## Proteins of Desulfonema magnum cells grown anaerobically on 3-phenylpropionate with sulfate

Desulfonema magnum is a marine sulfate-reducing bacterium of the family Desulfobacteraceae. It oxidizes organic substrates completely to CO2 while reducing sulfate to sulfide. Here the cells were grown without oxygen with 3-phenylpropionate as the carbon and energy source. Aromatic compounds like this one are broken down anaerobically, typically through benzoyl-CoA, whose ring is reduced before it is opened. Proteins were extracted from whole-cell lysates after cell debris was removed, which favours soluble proteins.

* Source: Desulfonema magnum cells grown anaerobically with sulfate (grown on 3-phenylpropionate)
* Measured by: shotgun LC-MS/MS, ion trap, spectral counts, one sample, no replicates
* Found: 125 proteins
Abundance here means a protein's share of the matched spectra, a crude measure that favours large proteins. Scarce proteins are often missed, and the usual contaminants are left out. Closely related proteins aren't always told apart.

Symbol,Description,Amount (ppm)
adk,Adenylate kinase,62000
groL,Chaperonin GroEL,39000
aprA,"Adenylylsulfate reductase, subunit alpha",36000
folD,Bifunctional protein FolD,34000
atpA,ATP synthase subunit alpha,25000
aprB,"Adenylylsulfate reductase, subunit beta",25000
dnm_006980,Electron transfer flavoprotein,21000
dnm_073740,Oxidoreductase domain-containing protein,21000
tuf,Elongation factor Tu,21000
sat,sulfate adenylyltransferase,19000
fhs,Formate-tetrahydrofolate ligase,18000
oah,6-oxocyclohex-1-ene-1-carbonyl-CoA hydratase,18000
dnm_090360,Double cache domain-containing protein,18000
dnm_093440,Bacterial repeat domain-containing protein,16000
dnm_073720,"Glutamate synthase (NADPH), homotetrameric",16000
dsrA,"Sulfite reductase, dissimilatory-type, subunit alpha",16000
dnm_013350,Pterin-binding domain-containing protein,15000
dsrB,"Sulfite reductase, dissimilatory-type, subunit beta",15000
dnm_038860,"Cadherin domain-containing protein, DUF4347",14000
dnm_004990,DUF5666 domain-containing protein,13000
atpD,ATP synthase subunit beta,13000
hcrA,"4-hydroxybenzoyl-CoA reductase, alpha subunit",12000
dnm_057640,Formylmethanofuran dehydrogenase subunit E domain-containing protein,12000
qmoB,"Quinone interacting membrane bound oxidoreductase, subunit B",8900
dnm_059070,"Pyruvate carboxylase subunit B, PycB-like",8900
mdh1,Malate dehydrogenase,8100
dnm_055620,enoyl-CoA hydratase,8100
cdhA1,Carbon monoxide dehydrogenase,8100
dfx,Desulfoferrodoxin,8100
cdhD,"Acetyl-CoA decarbonylase/synthase complex, subunit delta",7400
dnaK,Chaperone protein DnaK,7400
dnm_085580,Phosphohydrolase,7400
dnm_073450,DUF4242,6600
dnm_055550,Beta-ketoacyl-ACP reductase,6600
dnm_048060,Anaerobic cobalt chelatase,6600
dnm_036620,4Fe-4S dicluster domain-containing protein,5900
dnm_055560,propanoyl-CoA C-acyltransferase,5900
rbr2,Rubrerythrin,5900
BamP,Electron transfer flavoprotein subunit alpha,5200
cdhC,CO-methylating acetyl-CoA synthase,5200
atpG,ATP synthase gamma chain,5200
dnm_006990,Electron transfer flavoprotein subunit beta,5200
pccB,Propionyl-CoA carboxylase beta chain,5200
etfB2,Electron transfer flavoprotein subunit beta,4400
dnm_090450,TerD domain-containing protein,4400
dnm_047690,Phasin domain-containing protein,4400
aroA2,"2-amino-3,7-dideoxy-D-threo-hept-6-ulosonate synthase",4400
dnm_095260,Dodecin domain-containing protein,4400
dnm_066050,Uncharacterized protein,4400
dnm_057680,FMN-binding protein,4400
tig,Trigger factor,4400
gcdA,"Glutaconyl-CoA decarboxylase, subunit alpha",4400
katA,Catalase,4400
dnm_067740,AMP-dependent synthetase/ligase,4400
had,alcohol dehydrogenase,4400
acdA1,Acyl-CoA dehydrogenase,3700
dnm_022990,Pyridoxal-phosphate dependent enzyme domain-containing protein,3700
cspA2,Major cold shock protein,3700
dnm_028700,DUF4198,3700
dnm_074420,Acetyl-CoA acetyltransferase,3700
aroA',"2-amino-3,7-dideoxy-D-threo-hept-6-ulosonate synthase",3700
dnm_038020,"TRAP transporter, receptor protein",3700
fadD1,Long-chain-fatty-acid--CoA ligase,3700
rplL,Large ribosomal subunit protein bL12,3700
eno,Enolase,3700
dnm_020120,Nucleoid-associated protein dnm_020120,3700
dnm_047670,Phasin domain-containing protein,3700
bamC,4Fe-4S ferredoxin,3700
dnm_096480,DUF5320,3700
dnm_049550,GAF domain-containing protein,3700
bamB,Tungsten-containing aldehyde:ferredoxin oxidoreductase,3700
dnm_085790,Uncharacterized protein,3000
etfA2,"Electron transfer flavoprotein, subunit alpha",3000
pyrK1,"Dihydroorotate dehydrogenase B (NAD(+)), electron transfer subunit",3000
dnm_055680,Phenylacetate-coenzyme A ligase,3000
dnm_055570,DUF35,3000
dnm_086750,"Methyltransferase, TsaA-like",3000
trpB2,Tryptophan synthase beta chain,3000
dnm_064600,2-methylisocitrate lyase,3000
dnm_014860,Dockerin domain-containing protein,3000
fumA,Fumarate hydratase class I,3000
qmoA,"Quinone interacting membrane bound oxidoreductase, subunit A",3000
dnm_089880,Glyoxalase domain-containing protein,3000
pdxS,Pyridoxal 5'-phosphate synthase subunit PdxS,3000
dnm_036670,Methylenetetrahydrofolate reductase,3000
dnm_047790,Uncharacterized protein,3000
dnm_014110,CBS domain-containing protein,3000
dnm_040700,Methyl-accepting chemotaxis protein signailing-domain containing protein,3000
serA2,D-3-phosphoglycerate dehydrogenase,3000
sucD2,Succinate--CoA ligase,3000
dsrC,"Dissimilatory sulfite reductase, gamma subunit",2200
trxB,Thioredoxin reductase,2200
dnm_096500,Dinitrogenase iron-molybdenum cofactor domain-containing protein,2200
dnm_036660,Methylene-tetrahydrofolate reductase C terminal domain-containing protein,2200
dnm_003270,DUF1566,2200
dnm_035180,DUF1638,2200
dnm_056620,4-hydroxybutyryl-CoA dehydratase,2200
dnm_076230,Small ribosomal subunit protein bS1,2200
BamO,"Electron transfer flavoprotein, subunit beta",2200
dnm_083030,4Fe-4S ferredoxin iron-sulfur binding domain protein,2200
aroB1,3-dehydroquinate synthase,2200
dnm_041990,Cyclic nucleotide-binding domain-containing protein,2200
serC,Phosphoserine aminotransferase,2200
hcrB,"4-hydroxybenzoyl-CoA reductase, beta subunit",2200
rplA,Large ribosomal subunit protein uL1,2200
dnm_063620,AMP-binding enzyme,2200
dnm_077980,Peptidyl-prolyl cis-trans isomerase,2200
dnm_011430,CGGC domain-containing protein,2200
dnm_047770,"Dehydratase domain-containing protein, MaoC-like",2200
por1,Pyruvate:ferredoxin oxidoreductase,2200
cspA4,Major cold shock protein,2200
dnm_055580,Enoyl-CoA hydratase/isomerase,2200
rbr1,Rubrerythrin,2200
dnm_023000,Reductase domain-containing protein,2200
ahcY,Adenosylhomocysteinase,2200
dnm_053950,Iron-sulfur cluster carrier protein,2200
dnm_037090,AMP binding domains-containing protein,2200
dnm_086630,Tetrapyrrole methylase,2200
dnm_079730,Rubrerythrin,2200
dnm_036640,4Fe-4S dicluster domain-containing protein,2200
dnm_034430,Cyclic nucleotide-binding domain-containing protein,2200
dnm_056160,Two component system response regulator,2200
dnm_025920,ACT domain-containing protein,2200
dnm_085590,Flavodoxin domain-containing protein,2200
dnm_061160,Cyclohexane-1-carbonyl-CoA dehydrogenase,2200

The enzymes of dissimilatory sulfate reduction rank high: sulfate adenylyltransferase, both subunits of adenylylsulfate reductase, both subunits of dissimilatory sulfite reductase, and QmoB. Enzymes of the Wood–Ljungdahl pathway, which complete oxidizers use to oxidize acetyl-CoA to CO2, are also prominent, including formate–tetrahydrofolate ligase, FolD and the CO dehydrogenase/acetyl-CoA synthase subunits. The ring-opening hydratase Oah and the BamO/BamP electron transfer flavoprotein point to the anaerobic benzoyl-CoA pathway; membrane proteins are likely under-represented in this soluble extract.